**Pseudomonas aeruginosa Pyroglutatmate porin OpdO (opdO)**

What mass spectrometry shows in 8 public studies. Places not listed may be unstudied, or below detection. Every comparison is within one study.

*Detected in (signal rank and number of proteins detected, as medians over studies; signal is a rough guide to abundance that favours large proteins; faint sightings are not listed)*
* pellicle biofilm: #270 of 1800 (1 study)
* cultured cells: #1400 of 3500 (8 studies, middle half 1300 to 1700)
* cultured cells (Pseudomonas aeruginosa with Pseudomonas phage phiKZ): #1900 of 3300 (1 study)

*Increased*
* hydrogen peroxide (2 h) vs untreated 2 h control, in Pseudomonas aeruginosa clinical isolate LESB58 grown in cation-adjusted Mueller-Hinton broth: 2.3× (n=4)
* carbenicillin (4 h) vs untreated 4 h control, in Pseudomonas aeruginosa clinical isolate LESB58 grown in cation-adjusted Mueller-Hinton broth: 1.5× (n=4)
* 10 µM D3 vs DMSO, in Pseudomonas aeruginosa PAO1 cells: 1.6× (n=4)